# Sus scrofa ARL15 (ADP ribosylation factor like GTPase 15) [A0A4X1SPE4]

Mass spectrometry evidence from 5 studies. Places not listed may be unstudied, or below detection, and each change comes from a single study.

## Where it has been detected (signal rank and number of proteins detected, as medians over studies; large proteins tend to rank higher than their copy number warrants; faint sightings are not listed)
pituitary gland | no. 2600 of 6400 (1 study)
anterior pituitary cells | no. 3100 of 6400 (1 study)
lung | no. 3700 of 6100 (1 study)
pancreatic ductal organoids | no. 4700 of 8300 (1 study)
pancreas | no. 4800 of 6900 (1 study)